**CD59, UPAR/Ly6 domain-containing protein in Chlorocebus sabaeus [A0A0D9QZ73]**

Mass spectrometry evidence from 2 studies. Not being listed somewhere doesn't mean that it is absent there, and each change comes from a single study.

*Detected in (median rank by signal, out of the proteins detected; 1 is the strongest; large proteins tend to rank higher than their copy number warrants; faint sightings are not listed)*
COS-7 cells  no. 390 of 7900 (1 study)
Vero E6 cells  no. 2800 of 6100 (1 study)
Vero E6 cells (Chlorocebus sabaeus with Severe acute respiratory syndrome coronavirus 2)  no. 3000 of 6100 (1 study)